## Tb927.5.4420 – nucleolar RNA helicase II, putative in Trypanosoma brucei

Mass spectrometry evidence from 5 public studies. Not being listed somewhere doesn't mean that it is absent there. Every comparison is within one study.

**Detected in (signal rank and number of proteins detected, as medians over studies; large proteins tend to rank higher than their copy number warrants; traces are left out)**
bloodstream form; rank 430 of 3900 (1 study)
cultured cells; rank 890 of 3600 (3 studies, 470 to 1000)

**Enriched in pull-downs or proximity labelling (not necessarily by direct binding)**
eYFP-MVP1 pull-down vs untagged parental control, Triton X-100 low salt, in anti-GFP pull-downs from procyclic-form Trypanosoma brucei brucei cells: 2.8× (n=3)